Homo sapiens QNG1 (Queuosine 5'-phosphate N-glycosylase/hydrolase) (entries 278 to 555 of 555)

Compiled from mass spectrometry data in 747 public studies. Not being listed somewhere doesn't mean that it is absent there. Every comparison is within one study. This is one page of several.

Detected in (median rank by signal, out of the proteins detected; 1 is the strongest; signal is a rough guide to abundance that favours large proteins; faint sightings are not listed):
  epithelial cells | rank 1800 of 2900 (1 study)
  myocardium | rank 1800 of 2800 (1 study)
  A549 cells (Homo sapiens with Influenza B virus) | rank 2500 of 5300 (1 study)
  blood neutrophils | rank 2200 of 4100 (5 studies, 2200 to 2900)
  neutrophils | rank 2200 of 4100 (2 studies, 2200 to 2300)
  prefrontal cortex | rank 2500 of 5100 (2 studies, 1000 to 3900)
  monocytes | rank 1800 of 2800 (1 study)
  Flp-In 293 cells | rank 3000 of 7700 (1 study)
  T47D cells | rank 2700 of 5900 (3 studies, 2500 to 2900)
  myoblasts | rank 2000 of 3400 (1 study)
  osteosarcoma cells | rank 2900 of 7100 (1 study)
  RPTEC/TERT1 cells | rank 2000 of 3300 (2 studies, 1900 to 2200)
  temporal cortex | rank 2400 of 4800 (2 studies, 2300 to 2600)
  Huh7 cells (Homo sapiens with Severe acute respiratory syndrome coronavirus 2) | rank 3000 of 7600 (1 study)
  mature monocyte-derived dendritic cells (Homo sapiens with human herpesvirus 2) | rank 2200 of 3800 (1 study)
  monocyte-derived mature dendritic cells (Homo sapiens with Human alphaherpesvirus 2) | rank 2200 of 3900 (1 study)
  honeycomb cyst airway | rank 2100 of 3500 (1 study)
  luminal progenitor cells | rank 2700 of 5800 (1 study)
  CaOV3 cells | rank 2500 of 5000 (1 study)
  CD34+ hematopoietic stem/progenitor cells | rank 2900 of 7000 (1 study)
  HPAF-II cells | rank 2500 of 4900 (1 study)
  AGS cells | rank 2600 of 5300 (3 studies, 2100 to 3100)
  LS180 cells | rank 3700 of 11000 (1 study)
  aortic endothelial cells | rank 2100 of 3700 (1 study)
  pancreas | rank 2800 of 6200 (3 studies, 1300 to 3600)
  iPSC-derived neural cells | rank 3200 of 8300 (1 study)
  RERF-LC-KJ cells | rank 2000 of 3300 (1 study)
  THP-1 cells | rank 2800 of 6100 (10 studies, middle half 2400 to 3400)
  ACHN cells | rank 2100 of 3400 (1 study)
  soleus muscle | rank 2400 of 4700 (2 studies, 2100 to 2800)
  vertebra | rank 2700 of 5700 (1 study)
  memory T cells | rank 2600 of 5500 (1 study)
  NCI-H838 cells | rank 2000 of 3100 (1 study)
  rectal cancer | rank 2300 of 4000 (1 study)
  RCC4 cells | rank 2800 of 6300 (1 study)
  BE(2)-C cells | rank 3100 of 7400 (1 study)
  right atrium | rank 2600 of 5200 (2 studies)
  hepatic progenitor cells | rank 2100 of 3400 (1 study)
  skin-derived mast cells | rank 2300 of 4100 (1 study)
  urothelial cells (Homo sapiens with BK polyomavirus) | rank 3100 of 7500 (1 study)
  SKOV3-IP1 cells | rank 2900 of 6300 (1 study)
  myoblasts (Homo sapiens with Zika virus) | rank 2100 of 3300 (1 study)
  kidney cortex | rank 2800 of 6200 (1 study)
  pancreatic cancer cells | rank 2900 of 6300 (1 study)
  LX-2 cells | rank 3100 of 7300 (2 studies, 1900 to 4300)
  occipital cortex | rank 2300 of 3800 (1 study)
  PeTa cells | rank 2200 of 3700 (1 study)
  pancreatic duct-like organoids | rank 2400 of 4200 (1 study)
  dentate gyrus | rank 2600 of 4900 (1 study)
  skeletal muscle | rank 2600 of 4900 (2 studies, 1700 to 3400)
  COR-L24 cells | rank 3400 of 8500 (1 study)
  thyroid gland | rank 2400 of 4100 (2 studies, 2300 to 2400)
  WM239A cells | rank 3100 of 7200 (1 study)
  N/TERT keratinocytes | rank 2500 of 4700 (1 study)
  urinary bladder | rank 2500 of 4600 (1 study)
  skull bone marrow | rank 2400 of 4300 (1 study)
  thoracic aorta | rank 3100 of 6800 (1 study)
  fibroblasts (Homo sapiens with Murine respirovirus) | rank 3200 of 7300 (1 study)
  naive T cells | rank 2700 of 5400 (1 study)
  cerebral cortex | rank 2900 of 6100 (2 studies, 1900 to 4000)
  HD-MB03 cells | rank 2400 of 4300 (2 studies, 1700 to 3200)
  left atrium | rank 2700 of 5300 (1 study)
  HFFF-TERT fibroblasts (Homo sapiens with Human betaherpesvirus 5) | rank 3100 of 7000 (2 studies, 2500 to 3800)
  brain | rank 2600 of 4900 (4 studies, 740 to 3900)
  MRC-5 cells (Homo sapiens with Simian adenovirus Y25 with Severe acute respiratory syndrome coronavirus 2) | rank 2900 of 5900 (1 study)
  fibroblasts | rank 3100 of 6800 (5 studies, 2400 to 4700)
  OE19 cells | rank 2100 of 3200 (1 study)
  U-937 cells | rank 2900 of 6100 (4 studies, 1800 to 4000)
  left ventricle | rank 2700 of 5000 (3 studies, 2600 to 3800)
  platelets | rank 2200 of 3500 (3 studies, 1600 to 2700)
  MRC-5 cells | rank 2900 of 5900 (1 study)
  HEK293 Flp-In cells | rank 3500 of 8400 (1 study)
  adipocytes | rank 2300 of 3700 (2 studies, 1900 to 2700)
  craniopharyngioma | rank 2800 of 5300 (1 study)
  cancer cell lines | rank 3100 of 6600 (1 study)
  umbilical vein endothelial cells | rank 2900 of 5600 (4 studies, 1800 to 4200)
  skin fibroblasts | rank 2600 of 4400 (5 studies, 1300 to 4100)
  cancer-associated fibroblasts | rank 3200 of 6700 (2 studies, 2500 to 3900)
  hESC-derived organoids | rank 3300 of 7200 (1 study)
  glioblastoma tumor | rank 2200 of 3100 (1 study)
  bone marrow mesenchymal stem cells | rank 2900 of 5500 (2 studies, 2600 to 3100)
  colon organoids | rank 2900 of 5400 (2 studies, 2100 to 3600)
  BT-549 cells | rank 3000 of 5900 (2 studies, 2500 to 3500)
  nasal mucosa | rank 2500 of 4000 (1 study)
  PC-3 cells | rank 3200 of 6900 (5 studies, 3200 to 4000)
  CD8+ CAR-T cells | rank 3100 of 6400 (1 study)
  1321N1 cells | rank 4100 of 11000 (1 study)
  embryoid bodies | rank 3300 of 7200 (1 study)
  SW1990 cells | rank 3300 of 7000 (1 study)
  293T cells (Homo sapiens with Severe acute respiratory syndrome coronavirus 2) | rank 3400 of 7600 (1 study)
  NCI-H292 cells | rank 3100 of 6000 (1 study)
  BeWo b30 cells | rank 2500 of 4000 (1 study)
  exocrine pancreas | rank 3000 of 5800 (2 studies)
  MV4-11 cells | rank 3300 of 6700 (5 studies, 1700 to 3500)
  A431/CCKBR cells | rank 2400 of 3500 (1 study)
  monocyte-derived mature dendritic cells (Homo sapiens with Human alphaherpesvirus 1) | rank 2500 of 3900 (1 study)
  induced regulatory T cells | rank 2400 of 3500 (1 study)
  TT cells | rank 3600 of 8100 (1 study)
  OVSAHO cells | rank 2800 of 5000 (1 study)
  interventricular septum | rank 3000 of 5400 (1 study)
  AC16 cells | rank 3300 of 6500 (2 studies, 2800 to 3700)
  OE33 cells | rank 2500 of 3700 (1 study)
  diffuse intrinsic pontine glioma cells | rank 2500 of 3800 (1 study)
  SKM-1 cells | rank 3200 of 6000 (1 study)
  Hep3B2.1-7 cells | rank 3300 of 6600 (1 study)
  DKFZ-BT66 cells | rank 3100 of 5700 (1 study)
  pelvis | rank 3000 of 5400 (1 study)
  THP-1 macrophages | rank 3100 of 5500 (7 studies, 1100 to 3500)
  stem cell-derived cerebral organoids | rank 3100 of 5600 (1 study)
  cardiac fibroblasts | rank 2600 of 3900 (1 study)
  MD55A3 cells | rank 3600 of 7700 (1 study)
  granulosa cells | rank 3100 of 5700 (1 study)
  gingival fibroblasts (Homo sapiens with Human alphaherpesvirus 1) | rank 3000 of 5200 (1 study)
  organotypic epidermis | rank 3400 of 6700 (1 study)
  iPSC-derived cardioids | rank 2800 of 4600 (1 study)
  Huh7 xenograft tumor (Homo sapiens with Mus musculus) | rank 2800 of 4400 (1 study)
  OCI-AML2 cells | rank 3200 of 6100 (1 study)
  heart left ventricle | rank 2700 of 4300 (2 studies, 1800 to 3700)
  LPS141 cells | rank 3400 of 6600 (1 study)
  OCI-AML3 cells | rank 2800 of 4300 (3 studies, 2500 to 3000)
  HUVEC-CS cells | rank 3300 of 5900 (1 study)
  iPSC-derived macrophages | rank 2800 of 4500 (4 studies, 2000 to 5600)
  HEK293A cells | rank 2800 of 4400 (1 study)
  mesenchymal stem cells | rank 3500 of 6900 (2 studies, 3400 to 3600)
  esophagus | rank 3200 of 5800 (3 studies, 1800 to 3800)
  OCI-AML5 cells | rank 3300 of 5900 (1 study)
  proximal tubular epithelial cells | rank 3400 of 6400 (1 study)
  colon | rank 2900 of 4600 (4 studies, 2000 to 3000)
  skin tumor | rank 3400 of 6500 (1 study)
  MCF10A cells | rank 3900 of 8400 (2 studies, 3700 to 4200)
  Calu-3 cells (Homo sapiens with Severe acute respiratory syndrome coronavirus 2) | rank 3700 of 7400 (4 studies, 2800 to 4400)
  peripheral blood leukocytes | rank 2800 of 4100 (1 study)
  THP-1 macrophages (Homo sapiens with Vaccinia virus) | rank 3700 of 7200 (1 study)
  ChiPS4 cells | rank 2700 of 3900 (1 study)
  induced hepatocytes | rank 3300 of 5900 (1 study)
  peripheral blood mononuclear cells | rank 3400 of 6100 (4 studies, 2500 to 3800)
  KM12SM cells | rank 3600 of 6700 (1 study)
  Burkitt lymphoma tumor | rank 3100 of 4900 (1 study)
  dermal microvascular endothelial cells | rank 3600 of 6700 (2 studies, 3300 to 4000)
  Ewing sarcoma xenograft tumors (Homo sapiens with Mus musculus) | rank 3300 of 5600 (1 study)
  kidney tubules | rank 3100 of 5000 (1 study)
  HPNE cells | rank 3100 of 4900 (1 study)
  LS1034 cells | rank 4000 of 7900 (1 study)
  SCC13 cells | rank 3000 of 4400 (1 study)
  GAMG cells | rank 3900 of 7400 (1 study)
  SNU-423 cells | rank 3700 of 6600 (1 study)
  SK-N-SH cells (Homo sapiens with Severe acute respiratory syndrome coronavirus 2) | rank 3100 of 4600 (1 study)
  A375 cells | rank 3900 of 7000 (6 studies, 3200 to 5500)
  CD4+CCR6+ T cells | rank 3300 of 5000 (1 study)
  colon mucosa | rank 3300 of 4900 (1 study)
  ERα-CALUX cells | rank 3200 of 4700 (1 study)
  SK-MEL-147 cells | rank 4200 of 8000 (1 study)
  HUVEC | rank 4200 of 7900 (2 studies, 4100 to 4300)
  T-REx-293 cells | rank 4000 of 7100 (2 studies, 2900 to 5200)
  head and neck squamous cell carcinoma tumor | rank 4700 of 9200 (1 study)
  KCNR cells | rank 4600 of 8700 (1 study)
  JHOC-5 cells | rank 4100 of 6900 (2 studies, 2800 to 5300)
  KURAMOCHI cells | rank 3500 of 5100 (1 study)
  MM.1S cells | rank 4200 of 7100 (2 studies, 2900 to 5400)
  pericytes | rank 4000 of 6500 (1 study)
  HFFF2 cells (Homo sapiens with Human betaherpesvirus 5) | rank 4200 of 6800 (1 study)
  peripheral blood leukemia cells | rank 3900 of 5800 (1 study)
  KM12C cells | rank 4200 of 6800 (1 study)
  LP-1 cells | rank 4600 of 8100 (1 study)
  MDA-MB-231-LM2 cells | rank 3800 of 5600 (1 study)
  Calu-3 cells | rank 4400 of 7400 (2 studies)
  pericytes (Homo sapiens with Human immunodeficiency virus 1 with Severe acute respiratory syndrome coronavirus 2) | rank 4200 of 6500 (1 study)
  HMC3 cells | rank 4700 of 8200 (1 study)
  EBC-1 cells | rank 4500 of 7100 (1 study)
  HFFF2 cells | rank 4300 of 6700 (1 study)
  iPSC-derived cardiomyocytes | rank 5000 of 8800 (2 studies, 2500 to 7500)
  pericytes (Homo sapiens with Severe acute respiratory syndrome coronavirus 2) | rank 4300 of 6500 (1 study)
  K029A cells | rank 4400 of 6600 (1 study)
  liver sinusoidal endothelial cells | rank 4600 of 6800 (1 study)
  iPSC-derived dopaminergic neurons | rank 5200 of 8800 (1 study)
  glioma stem cells | rank 5200 of 8500 (2 studies, 3800 to 6600)
  skin organoid epidermis | rank 4700 of 7100 (1 study)
  SU.86.86 cells | rank 5000 of 7900 (1 study)
  IMR-90 cells | rank 5000 of 7500 (1 study)
  cardiac endothelial cells | rank 5300 of 8400 (1 study)
  SK-MEL-28 cells | rank 6100 of 11000 (1 study)
  SW1463 cells | rank 5500 of 8600 (1 study)
  NCI-H929 cells | rank 5500 of 8500 (1 study)
  liver endothelial cells | rank 5800 of 8400 (1 study)
  HCT116 cells | rank 6200 of 9000 (1 study)

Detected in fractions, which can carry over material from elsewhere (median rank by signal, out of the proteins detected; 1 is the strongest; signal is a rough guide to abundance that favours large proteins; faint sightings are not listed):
  retina, lysis buffer extract | rank 490 of 4400 (1 study)
  hippocampus, lysis buffer extract | rank 490 of 4300 (1 study)
  C-33 A cells, cytoplasm | rank 420 of 2300 (1 study)
  hippocampus, RIPA buffer extract | rank 570 of 4200 (1 study)
  retina, RIPA buffer extract | rank 620 of 4600 (1 study)
  bronchoalveolar lavage fluid, depleted of abundant proteins | rank 450 of 1700 (1 study)
  K562 cells, NP-40-soluble fraction | rank 900 of 5400 (1 study)
  white matter, extracellular vesicles | rank 830 of 3500 (1 study)
  MDA-MB-231 cells, culture medium | rank 800 of 2800 (2 studies, 770 to 830)
  MDA-MB-231 cells, cytosol | rank 1100 of 4200 (1 study)
  LS1034 cells, culture medium | rank 1600 of 5700 (1 study)
  HBEC34-KT cells, culture medium | rank 1500 of 5000 (1 study)

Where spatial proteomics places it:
  cytosol | U2OS cells, Flp-In 293 cells, HEK293 cells, SGBS adipocytes, SGBS preadipocytes, CFBE41o- cells, A549 cells

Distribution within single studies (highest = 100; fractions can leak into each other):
  stomach cancer cell lines 100, pleura cancer cell lines 65, kidney cancer cell lines 60, liver cancer cell lines 59, down to central nervous system cancer cell lines 21
  HCC1419 cells 100, MDA-MB-157 cells 91, CAL-51 cells 83, MCF7 cells 76, down to BT-20 cells 36
  MDA-MB-231 cells 100, MDA-MB-453 cells 68, HCC1937 cells 66, HCC1599 cells 52, down to SUM185PE cells 27
  foreskin fibroblasts 100, induced pluripotent stem cells 58, embryoid bodies 39
  RKO cells 100, HT-29 cells 55, induced pluripotent stem cells 38
  ML-2 cells 100, Mono-Mac-6 cells 89, MM6 cells 80, OCI-AML3 cells 68, down to SD-1 cells 8
  HPB-ALL cells 100, PF-382 cells 89, CCRF-SB cells 84, DND-41 cells 76, down to COG-LL-394h cells 8
  COR-L24 cells 100, TT cells 86, SU.86.86 cells 29, KYSE-270 cells 3
  SK-N-AS cells 100, HEK293T cells 53, Jurkat cells 33, CAL-33 cells 18
  U2OS cells 100, HEK293T cells 86, RPE1 cells 22, HCT116 cells 6
  HepG2 cells 100, Hep3B cells 84, Huh7 cells 71, SNU-387 cells 71, down to SNU-182 cells 7
  NCI-H2030 cells 100, SK-MEL-2 cells 96, MCF7 cells 81, NCI-H1975 cells 78, down to SK-MEL-147 cells 22
  Panc 10.05 cells 100, PANC-1 cells 81, HPAC cells 68, AsPC-1 cells 50, down to MIA PaCa-2 cells 1
  HepG2 cells 100, RKO cells 63, MCF7 cells 39, LNCaP cells 30, down to GAMG cells 2
  HepG2 cells 100, Hep3B cells 84, PH5CM-LTb1 cells 74, Huh7 cells 71, down to SNU-182 cells 7
  IGROV1 cells 100, SK-OV-3 cells 64, CaOV3 cells 64, JHOC-5 cells 46, down to KURAMOCHI cells 32
  fractions of HEK293T cells: whole 100, microsomes 69, REEP5-positive ER membrane vesicles 50
  fractions of HEK293T cells: SEC61b-positive ER membrane vesicles 100, whole 54, microsomes 36

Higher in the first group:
  SARS-CoV-2 infection (24 h) vs mock [human Calu-3 cells]: 1.3× (n=3)
  DAP5 shRNA knockdown vs non-targeting shRNA [human H9 embryonic stem cells grown on Matrigel after passage on mouse feeder fibroblasts]: 8.2× (n=4)
  5 µM FRB44 vs untreated [patient-derived GNS166 glioma stem cells cultured as adherent neural stem cell cultures]: 1.8× (n=4)
  5 µM FRB56 vs untreated [patient-derived GNS166 glioma stem cells cultured as adherent neural stem cell cultures]: 1.7× (n=4)
  heat shock vs control [crude chromatin fraction of human HEK293 cells]: 1.6× (n=3)
  heat shock followed by recovery vs control [crude chromatin fraction of human HEK293 cells]: 1.8× (n=3)
  COX6B1 knockout vs wild type [human HEK293 cells]: 1.6× (n=3)
  cysteine-free medium vs complete medium (24 h) [human HEK293T cells]: 1.6× (n=4)
  day 11 vs day 7 of culture [human hematopoietic stem cells cultured ex vivo]: 4× (n=4)
  day 7 vs day 0 of differentiation [human imBMEP-A immortalized bone marrow erythroid progenitor cells]: 1.9× (n=8)
  induced hepatocytes vs iPSCs, both control [induced hepatocytes differentiated from human iPSCs in culture vs human induced pluripotent stem cells]: quantified only in iHep control (n=5)
  differentiation day 1 (24 h) vs proliferating myoblasts (day -1) [immortalized human KM155C25 skeletal muscle satellite cells]: 1.3× (n=3)
  differentiation day 3 (72 h) vs proliferating myoblasts (day -1) [immortalized human KM155C25 skeletal muscle satellite cells]: 1.4× (n=3)
  differentiation day 4 (96 h) vs proliferating myoblasts (day -1) [immortalized human KM155C25 skeletal muscle satellite cells]: 1.5× (n=3)
  long-term estrogen-deprived (LTED) vs parental, both serum-starved and unstimulated [human MCF7 breast cancer cells]: 1.9× (n=3)
  long-term estrogen-deprived (LTED) cells in their own estrogen-free medium vs parental cells in normal medium [human MCF7 breast cancer cells]: 1.9× (n=3)
  long-term estrogen deprivation vs parental regular medium [human MCF7 breast cancer cells]: 1.9× (n=3)
  MDA-MB-231 triple-negative breast cancer cells vs non-tumorigenic MCF-10A cells [human MDA-MB-231 breast cancer cells vs human MCF-10A breast epithelial cells]: 5.3× (n=9)
  compound T (48 h) vs DMSO [human PC3 cells]: 1.5× (n=3)
  ZNF217 knockout vs wild type [human RC-K8 lymphoma cell clones]: 3.2× (n=4)
  palbociclib 6 days vs 2 days [human RPE1 cells arrested in G1 with palbociclib]: 1.3× (n=3)
  2 days after wounding vs 1 day after wounding [full-thickness skin biopsies from leg wounds of healthy older adults]: 1.4× (n=14)
  8 days vs 0 min of differentiation [human pluripotent stem cells differentiating into cerebral organoids]: 1.4× (n=4)
  SW620 vs SW480 cells [human SW620 colorectal adenocarcinoma cells vs human SW480 colorectal adenocarcinoma cells]: 1.7× (n=3)

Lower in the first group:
  term vs second trimester gestation [extracellular vesicles isolated from human amniotic fluid]: 2.6× (n=6)
  96 h after BCR stimulation vs before stimulation [primary chronic lymphocytic leukemia B cells from peripheral blood of patients, cultured ex vivo]: 1.7× (n=6)
  embryoid bodies vs iPSCs [embryoid bodies differentiated from human hi12 iPSCs vs human hi12 induced pluripotent stem cells]: 1.5× (n=3)
  Barrett's esophagus vs normal esophagus [esophageal biopsies from humans]: 1.8× (n=5)
  MG132 (from 2 h after infection) vs no MG132, in vaccinia virus infection at 12 h [human HFFF-TERT fibroblasts]: 1.4× (n=3)
  replicative senescent vs proliferative, both ATP-supplemented [NP-40-insoluble fraction of human IMR90 lung fibroblasts]: quantified only in Proliferative ATP (n=4)
  replicative senescent vs proliferative [NP-40-soluble fraction of human IMR90 lung fibroblasts]: 3.5× (n=4)
  replicative senescent vs proliferative, both ATP-supplemented [NP-40-soluble fraction of human IMR90 lung fibroblasts]: 3.6× (n=4)
  replicative senescent vs proliferative [total lysate of human IMR90 lung fibroblasts]: quantified only in Proliferative (n=4)
  replicative senescent vs proliferative cells [human IMR90 lung fibroblasts]: 1.8× (n=4)
  replicative senescence vs proliferative cells [human IMR90 lung fibroblasts]: 3.1× (n=4)
  replicative senescence vs proliferative [human IMR90 lung fibroblasts]: 3.4× (n=4)
  replicative senescence vs proliferative, both treated with 8 uM Bortezomib for 4 h [human IMR90 lung fibroblasts]: 3.6× (n=4)
  iPSC 201B7 vs parental dermal fibroblasts [human induced pluripotent stem cells 201B7 vs human dermal fibroblasts HDF1388 in culture]: 8.7× (n=3)
  hepatocellular carcinoma tumor vs adjacent non-tumorous liver [immune cell-depleted cell pellets (tumor, hepatocyte and stromal cells) from liver tissue of patients with hepatocellular carcinoma]: 2× (n=29)
  palbociclib (7 days) vs DMSO [serum-free culture medium of human MDA-MB-231 breast cancer cells]: 1.3× (n=3)
  5 uM brequinar (24 h) vs DMSO [human PaTu-8988T pancreatic cancer cells]: 1.4× (n=3)
  PC3 prostate cancer cells vs benign RWPE-1 cells, both in MEM [human PC3 prostate cancer cells vs human RWPE-1 benign prostate epithelial cells]: 2.9× (n=3)
  miR-141 overexpression vs scrambled control [human WPMY-1 prostate stromal cells]: 2× (n=3)

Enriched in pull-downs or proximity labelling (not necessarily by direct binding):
  POU5F1B-HA pull-down vs GFP control [anti-HA pull-downs from human HT29 colorectal cancer cells with doxycycline-induced transgene]: 2.1× (n=3)
  StcE E447D pull-down vs unenriched lysate [StcE E447D mucin pull-downs from human K562 leukemia cell lysate vs human K562 leukemia cell lysate]: 19× (n=3)
  STAT1-TurboID vs TurboID-GFP, both with IFN-α2 for 120 min [streptavidin pull-downs of biotinylated proteins from human MRC-5/hTERT lung fibroblasts expressing TurboID fusions]: 8.7× (n=3)

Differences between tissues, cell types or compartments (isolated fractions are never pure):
  density fraction 4 (endo-lysosomal-enriched EVs) vs fraction 1 (plasma membrane-enriched EVs) [extracellular vesicles isolated by density gradient from postmortem brain tissue of individuals with Alzheimer's disease]: 1.6× lower (n=8)
  nucleus vs cytosol, resting cells [Homo sapiens CD4+ T cells]: 4.4× lower (n=3)
  membrane/organelle fraction vs cytosol, resting cells [Homo sapiens CD4+ T cells]: 4.1× lower (n=3)
  supermeres vs extracellular vesicle pellet, 3D culture [conditioned medium of human DiFi colorectal cancer cells]: quantified only in EV pellet 3D (n=3)
  fibroblasts vs iPSCs [Homo sapiens]: 1.7× higher (n=3)
  HCT116 vs HCT15 cells, both with BSA vehicle [Homo sapiens]: quantified only in HCT15 BSA (n=6)
  nuclear fraction vs cytoplasmic fraction [Homo sapiens HEK293F cells]: quantified only in cytoplasm input (n=4)
  microsomes vs cell lysate [human HEK293T cells expressing cleavable epitope-tagged REEP5]: 1.5× lower (n=3)
  microsomes vs cell lysate [human HEK293T cells expressing cleavable epitope-tagged SEC61b]: 1.5× lower (n=3)
  HepG2 cells vs PH5CH hepatocytes [Homo sapiens]: 1.8× higher (n=3)
  HT-29 cells vs iPSCs [Homo sapiens]: 1.5× higher (n=3)
  Huh-7 Lunet hepatoma cells vs HEK293 cells [Homo sapiens]: 1.6× higher (n=4)
  hiPS cells vs HEK293 cells, both carrying inducible KRAB-dCas9 [Homo sapiens]: 3.8× lower (n=3)
  KURAMOCHI vs CAOV3 cells [Homo sapiens]: 2× lower (n=6)
  stroma vs tumor epithelium [Homo sapiens]: 1.8× higher (n=15)
  RKO cells vs iPSCs [Homo sapiens]: 2.6× higher (n=3)